# Schizosaccharomyces pombe Transcription elongation factor S-II (tfs1)

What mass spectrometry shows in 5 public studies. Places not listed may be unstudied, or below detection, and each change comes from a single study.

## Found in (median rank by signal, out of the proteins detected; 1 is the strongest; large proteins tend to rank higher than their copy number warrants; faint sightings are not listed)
cultured cells | no. 1200 of 2400 (4 studies, 780 to 1400)

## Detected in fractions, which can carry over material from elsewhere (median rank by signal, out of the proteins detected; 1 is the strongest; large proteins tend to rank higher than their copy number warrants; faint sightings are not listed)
cultured cells, culture medium | no. 560 of 2800 (1 study)

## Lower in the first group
fission yeast p41-nmt1:slp1 cells grown in EMM | thiamine (6 h, slp1 repression) vs 0 h | 1.5x (n=4)
culture medium of Schizosaccharomyces pombe cells grown in defined synthetic medium for 12 h | phosphate starvation for 12 h vs phosphate-replete medium | 2.1x (n=3)